== Macaca fascicularis ESD (S-formylglutathione hydrolase) ==

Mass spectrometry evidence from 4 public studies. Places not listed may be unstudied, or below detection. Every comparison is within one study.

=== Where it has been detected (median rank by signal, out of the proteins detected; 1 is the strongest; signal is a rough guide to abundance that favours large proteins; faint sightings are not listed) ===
• liver [no. 280 of 4300 (1 study)]
• spinal cord [no. 580 of 5200 (1 study)]
• cerebral cortex [no. 780 of 5300 (1 study)]
• sperm [no. 770 of 1500 (1 study)]

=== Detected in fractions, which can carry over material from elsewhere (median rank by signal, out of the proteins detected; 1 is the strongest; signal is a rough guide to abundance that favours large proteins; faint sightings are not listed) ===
• cerebral cortex, synaptosomes [no. 420 of 7900 (1 study)]